Danio rerio sf3b2 – Splicing factor 3B subunit 2 [A7YT51]

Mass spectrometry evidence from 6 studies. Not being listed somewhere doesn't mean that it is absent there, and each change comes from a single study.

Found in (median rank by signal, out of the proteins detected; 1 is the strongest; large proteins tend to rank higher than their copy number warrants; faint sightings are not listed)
- embryo	#1300 of 3800 (1 study)
- liver	#1600 of 5200 (1 study)
- PAC2 cells	#1800 of 6400 (1 study)
- larval trunk	#1800 of 5700 (1 study)
- endothelial cells	#1200 of 2000 (1 study)
- atrium	#2700 of 5300 (1 study)
- ventricle	#2700 of 5000 (1 study)